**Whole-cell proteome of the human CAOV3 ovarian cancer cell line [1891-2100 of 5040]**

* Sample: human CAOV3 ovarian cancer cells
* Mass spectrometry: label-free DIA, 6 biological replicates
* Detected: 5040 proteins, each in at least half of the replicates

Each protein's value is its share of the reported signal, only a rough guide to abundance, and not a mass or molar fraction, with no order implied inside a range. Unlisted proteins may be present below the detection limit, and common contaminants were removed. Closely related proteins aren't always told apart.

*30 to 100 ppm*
ABCD3 (ATP-binding cassette sub-family D member 3) [P28288]; ABCE1 (ATP-binding cassette sub-family E member 1) [P61221]; ABHD14B (Putative protein-lysine deacylase ABHD14B) [Q96IU4]; ACIN1 (Apoptotic chromatin condensation inducer in the nucleus) [Q9UKV3]; ADPGK (ADP-dependent glucokinase) [Q9BRR6]; AGL (Glycogen debranching enzyme) [P35573]; AGTRAP (Type-1 angiotensin II receptor-associated protein) [Q6RW13]; AK1 (Adenylate kinase isoenzyme 1) [P00568]; AKR7A2 (Aflatoxin B1 aldehyde reductase member 2) [O43488]; ALDH16A1 (Aldehyde dehydrogenase family 16 member A1) [Q8IZ83]; ALDH6A1 (Methylmalonate-semialdehyde/malonate-semialdehyde dehydrogenase [acylating], mitochondrial) [Q02252]; ALG5 (Dolichyl-phosphate beta-glucosyltransferase) [Q9Y673]; AP1G2 (AP-1 complex subunit gamma-like 2) [O75843]; APOO (MICOS complex subunit MIC26) [Q9BUR5]; ARFGAP1 (ADP-ribosylation factor GTPase-activating protein 1) [Q8N6T3]; ARIH1 (E3 ubiquitin-protein ligase ARIH1) [Q9Y4X5]; ATP6AP1 (V-type proton ATPase subunit S1) [Q15904]; BAIAP2L1 (BAR/IMD domain-containing adapter protein 2-like 1) [Q9UHR4].
BASP1 (Brain acid soluble protein 1) [P80723]; BNIP1 (Vesicle transport protein SEC20) [Q12981]; BSCL2 (Seipin) [Q96G97]; C3 (Complement C3) [P01024]; CAV1 (Caveolin-1) [Q03135]; CC2D1A (Coiled-coil and C2 domain-containing protein 1A) [Q6P1N0]; CCS (Copper chaperone for superoxide dismutase) [O14618]; CD14 (Monocyte differentiation antigen CD14) [P08571]; CD2BP2 (CD2 antigen cytoplasmic tail-binding protein 2) [O95400]; CD46 (Membrane cofactor protein) [P15529]; CDIPT (CDP-diacylglycerol--inositol 3-phosphatidyltransferase) [O14735]; CFAP20 (Cilia- and flagella-associated protein 20) [Q9Y6A4]; CGAS (Cyclic GMP-AMP synthase) [Q8N884]; CGGBP1 (CGG triplet repeat-binding protein 1) [Q9UFW8]; CLPB (Mitochondrial disaggregase) [Q9H078]; CLPTM1L (Lipid scramblase CLPTM1L) [Q96KA5]; CLPX (ATP-dependent clpX-like chaperone, mitochondrial) [O76031]; CLUH (Clustered mitochondria protein homolog) [O75153].
COL26A1 (Collagen alpha-1(XXVI) chain) [Q96A83]; CPOX (Oxygen-dependent coproporphyrinogen-III oxidase, mitochondrial) [P36551]; CPPED1 (Serine/threonine-protein phosphatase CPPED1) [Q9BRF8]; CRK (Adapter molecule crk) [P46108]; CSRP2 (Cysteine and glycine-rich protein 2) [Q16527]; DDX24 (ATP-dependent RNA helicase DDX24) [Q9GZR7]; DDX47 (Probable ATP-dependent RNA helicase DDX47) [Q9H0S4]; DEGS1 (Sphingolipid delta(4)-desaturase DES1) [O15121]; DRAP1 (Dr1-associated corepressor) [Q14919]; DTD1 (D-aminoacyl-tRNA deacylase 1) [Q8TEA8]; DYNC1I2 (Cytoplasmic dynein 1 intermediate chain 2) [Q13409]; DYNC1LI1 (Cytoplasmic dynein 1 light intermediate chain 1) [Q9Y6G9]; DYNLRB1 (Dynein light chain roadblock-type 1) [Q9NP97]; EIF1AX (Eukaryotic translation initiation factor 1A, X-chromosomal) [P47813]; EMC4 (ER membrane protein complex subunit 4) [Q5J8M3]; EPS15L1 (Epidermal growth factor receptor substrate 15-like 1) [Q9UBC2]; ERC1 (ELKS/Rab6-interacting/CAST family member 1) [Q8IUD2]; ESRP1 (Epithelial splicing regulatory protein 1) [Q6NXG1].
FKBP14 (Peptidyl-prolyl cis-trans isomerase FKBP14) [Q9NWM8]; FMC1 (Protein FMC1 homolog) [Q96HJ9]; FN1 (Fibronectin) [P02751]; FTH1 (Ferritin heavy chain) [P02794]; GAK (Cyclin-G-associated kinase) [O14976]; GALK1 (Galactokinase) [P51570]; GALM (Galactose mutarotase) [Q96C23]; GNA11 (Guanine nucleotide-binding protein subunit alpha-11) [P29992]; GOLGA4 (Golgin subfamily A member 4) [Q13439]; GOSR2 (Golgi SNAP receptor complex member 2) [O14653]; HAX1 (HCLS1-associated protein X-1) [O00165]; HEATR1 (HEAT repeat-containing protein 1) [Q9H583]; HEXA (Beta-hexosaminidase subunit alpha) [P06865]; HIKESHI (Protein Hikeshi) [Q53FT3]; HPDL (4-hydroxyphenylpyruvate dioxygenase-like protein) [Q96IR7]; HSPA14 (Heat shock 70 kDa protein 14) [Q0VDF9]; IGF2R (Cation-independent mannose-6-phosphate receptor) [P11717]; IPO9 (Importin-9) [Q96P70].
ITGB5 (Integrin beta-5) [P18084]; JAGN1 (Protein jagunal homolog 1) [Q8N5M9]; JPT1 (Jupiter microtubule associated homolog 1) [Q9UK76]; KIF13B (Kinesin-like protein KIF13B) [Q9NQT8]; KPNA3 (Importin subunit alpha-4) [O00505]; LARP4B (La-related protein 4B) [Q92615]; LCN2 (Neutrophil gelatinase-associated lipocalin) [P80188]; LLGL2 (LLGL scribble cell polarity complex component 2) [Q6P1M3]; LMF2 (Lipase maturation factor 2) [Q9BU23]; LNPEP (Leucyl-cystinyl aminopeptidase) [Q9UIQ6]; LNPK (Endoplasmic reticulum junction formation protein lunapark) [Q9C0E8]; LPCAT1 (Lysophosphatidylcholine acyltransferase 1) [Q8NF37]; LSM7 (U6 snRNA-associated Sm-like protein LSm7) [Q9UK45]; MANF (Mesencephalic astrocyte-derived neurotrophic factor) [P55145]; MAP1B (Microtubule-associated protein 1B) [P46821]; MAP7 (Ensconsin) [Q14244]; MBD2 (Methyl-CpG-binding domain protein 2) [Q9UBB5]; ME2 (NAD-dependent malic enzyme, mitochondrial) [P23368].
MFN1 (Mitofusin-1) [Q8IWA4]; MMGT1 (ER membrane protein complex subunit 5) [Q8N4V1]; MMS19 (MMS19 nucleotide excision repair protein homolog) [Q96T76]; MORF4L1 (Mortality factor 4-like protein 1) [Q9UBU8]; MPDU1 (Mannose-P-dolichol utilization defect 1 protein) [O75352]; MRE11 (Double-strand break repair protein MRE11) [P49959]; MRPL1 (Large ribosomal subunit protein uL1m) [Q9BYD6]; MRPL11 (Large ribosomal subunit protein uL11m) [Q9Y3B7]; MRPL24 (Large ribosomal subunit protein uL24m) [Q96A35]; MRPL37 (Large ribosomal subunit protein mL37) [Q9BZE1]; MRPS2 (Small ribosomal subunit protein uS2m) [Q9Y399]; MRPS28 (Small ribosomal subunit protein bS1m) [Q9Y2Q9]; MT-CO1 (Cytochrome c oxidase subunit 1) [P00395]; MTX1 (Metaxin-1) [Q13505]; NACC1 (Nucleus accumbens-associated protein 1) [Q96RE7]; NAE1 (NEDD8-activating enzyme E1 regulatory subunit) [Q13564]; NCLN (BOS complex subunit NCLN) [Q969V3]; NDRG3 (Protein NDRG3) [Q9UGV2].
NDUFC2 (NADH dehydrogenase [ubiquinone] 1 subunit C2) [O95298]; NIF3L1 (NIF3-like protein 1) [Q9GZT8]; NLE1 (Notchless protein homolog 1) [Q9NVX2]; NME3 (Nucleoside diphosphate kinase 3) [Q13232]; NOP53 (Ribosome biogenesis protein NOP53) [Q9NZM5]; NSA2 (Ribosome biogenesis protein NSA2 homolog) [O95478]; NSUN4 (5-cytosine rRNA methyltransferase NSUN4) [Q96CB9]; NXN (Nucleoredoxin) [Q6DKJ4]; PABPN1 (Polyadenylate-binding protein 2) [Q86U42]; PAK1 (Serine/threonine-protein kinase PAK 1) [Q13153]; PAK4 (Serine/threonine-protein kinase PAK 4) [O96013]; PAPSS2 (Bifunctional 3'-phosphoadenosine 5'-phosphosulfate synthase 2) [O95340]; PARVA (Alpha-parvin) [Q9NVD7]; PATJ (InaD-like protein) [Q8NI35]; PDIA5 (Protein disulfide-isomerase A5) [Q14554]; PDPR (Pyruvate dehydrogenase phosphatase regulatory subunit, mitochondrial) [Q8NCN5]; PEF1 (Peflin) [Q9UBV8]; PFAS (Phosphoribosylformylglycinamidine synthase) [O15067].
PGM2 (Phosphopentomutase) [Q96G03]; PLEKHA6 (Pleckstrin homology domain-containing family A member 6) [Q9Y2H5]; PMM2 (Phosphomannomutase 2) [O15305]; POGLUT1 (Protein O-glucosyltransferase 1) [Q8NBL1]; POLDIP2 (Polymerase delta-interacting protein 2) [Q9Y2S7]; POLR2H (DNA-directed RNA polymerases I, II, and III subunit RPABC3) [P52434]; PPIG (Peptidyl-prolyl cis-trans isomerase G) [Q13427]; PPIL1 (Peptidyl-prolyl cis-trans isomerase-like 1) [Q9Y3C6]; PPP2R2A (Serine/threonine-protein phosphatase 2A 55 kDa regulatory subunit B alpha isoform) [P63151]; PPP3CA (Protein phosphatase 3 catalytic subunit alpha) [Q08209]; PPP4R3A (Serine/threonine-protein phosphatase 4 regulatory subunit 3A) [Q6IN85]; PPP6C (Serine/threonine-protein phosphatase 6 catalytic subunit) [O00743]; PRPF3 (U4/U6 small nuclear ribonucleoprotein Prp3) [O43395]; PRPF31 (U4/U6 small nuclear ribonucleoprotein Prp31) [Q8WWY3]; PRPF38B (Pre-mRNA-splicing factor 38B) [Q5VTL8]; PSMB3 (Proteasome subunit beta type-3) [P49720]; PSME4 (Proteasome activator complex subunit 4) [Q14997]; PTK7 (Inactive tyrosine-protein kinase 7) [Q13308].
PTPN6 (Tyrosine-protein phosphatase non-receptor type 6) [P29350]; PUM3 (Pumilio homolog 3) [Q15397]; PVR (Poliovirus receptor) [P15151]; PYCR3 (Pyrroline-5-carboxylate reductase 3) [Q53H96]; RAB1B (Ras-related protein Rab-1B) [Q9H0U4]; RAB32 (Ras-related protein Rab-32) [Q13637]; RABGGTB (Geranylgeranyl transferase type-2 subunit beta) [P53611]; RABIF (Guanine nucleotide exchange factor MSS4) [P47224]; RANBP3 (Ran-binding protein 3) [Q9H6Z4]; RBM25 (RNA-binding protein 25) [P49756]; RBP7 (Retinoid-binding protein 7) [Q96R05]; RPRD1B (Regulation of nuclear pre-mRNA domain-containing protein 1B) [Q9NQG5]; RRAGC (Ras-related GTP-binding protein C) [Q9HB90]; RRP12 (RRP12-like protein) [Q5JTH9]; SAR1B (Small COPII coat GTPase SAR1B) [Q9Y6B6]; SDCBP (Syntenin-1) [O00560]; SEPTIN11 (Septin-11) [Q9NVA2]; SF3B4 (Splicing factor 3B subunit 4) [Q15427].
SHC1 (SHC-transforming protein 1) [P29353]; SLC38A1 (Sodium-coupled neutral amino acid symporter 1) [Q9H2H9]; SLC44A1 (Choline transporter-like protein 1) [Q8WWI5]; SLC44A2 (Choline transporter-like protein 2) [Q8IWA5]; SMARCA1 (SWI/SNF-related matrix-associated actin-dependent regulator of chromatin subfamily A member 1) [P28370]; SMARCB1 (SWI/SNF-related matrix-associated actin-dependent regulator of chromatin subfamily B member 1) [Q12824]; SMC4 (Structural maintenance of chromosomes protein 4) [Q9NTJ3]; SMCHD1 (Structural maintenance of chromosomes flexible hinge domain-containing protein 1) [A6NHR9]; SNAP23 (Synaptosomal-associated protein 23) [O00161]; SNRPGP15/SNRPG (Putative small nuclear ribonucleoprotein G-like protein 15) [A8MWD9]; SNX3 (Sorting nexin-3) [O60493]; SORD (Sorbitol dehydrogenase) [Q00796]; SPINT1 (Kunitz-type protease inhibitor 1) [O43278]; SPTBN2 (Spectrin beta chain, non-erythrocytic 2) [O15020]; SRP19 (Signal recognition particle 19 kDa protein) [P09132]; STAMBP (STAM-binding protein) [O95630]; STRN3 (Striatin-3) [Q13033]; STX5 (Syntaxin-5) [Q13190].
SUGT1 (Protein SGT1 homolog) [Q9Y2Z0]; SUMO1 (Small ubiquitin-related modifier 1) [P63165]; THOC3 (THO complex subunit 3) [Q96J01]; THUMPD3 (tRNA (guanine(6)-N(2))-methyltransferase THUMP3) [Q9BV44]; TIMM44 (Mitochondrial import inner membrane translocase subunit TIM44) [O43615]; TMED1 (Transmembrane emp24 domain-containing protein 1) [Q13445]; TMEM165 (Putative divalent cation/proton antiporter TMEM165) [Q9HC07]; TMX3 (Protein disulfide-isomerase TMX3) [Q96JJ7]; TNPO3 (Transportin-3) [Q9Y5L0]; TPP2 (Tripeptidyl-peptidase 2) [P29144]; TPT1 (Translationally-controlled tumor protein) [P13693]; TRIP11 (Thyroid receptor-interacting protein 11) [Q15643]; TRIR (Telomerase RNA component interacting RNase) [Q9BQ61]; TRMT10C (tRNA methyltransferase 10 homolog C) [Q7L0Y3]; TRMT2A (tRNA (uracil-5-)-methyltransferase homolog A) [Q8IZ69]; TSG101 (Tumor susceptibility gene 101 protein) [Q99816]; TST (Thiosulfate sulfurtransferase) [Q16762]; TWF2 (Twinfilin-2) [Q6IBS0].
TYMS (Thymidylate synthase) [P04818]; U2SURP (U2 snRNP-associated SURP motif-containing protein) [O15042]; UBE2S (Ubiquitin-conjugating enzyme E2 S) [Q16763]; UBE3C (Ubiquitin-protein ligase E3C) [Q15386]; UBXN4 (UBX domain-containing protein 4) [Q92575]; UQCRQ (Cytochrome b-c1 complex subunit 8) [O14949]; VBP1 (Prefoldin subunit 3) [P61758]; WDR44 (WD repeat-containing protein 44) [Q5JSH3]; WDR70 (WD repeat-containing protein 70) [Q9NW82]; WDR74 (WD repeat-containing protein 74) [Q6RFH5]; XPO5 (Exportin-5) [Q9HAV4]; ZC3H11A (Zinc finger CCCH domain-containing protein 11A) [O75152].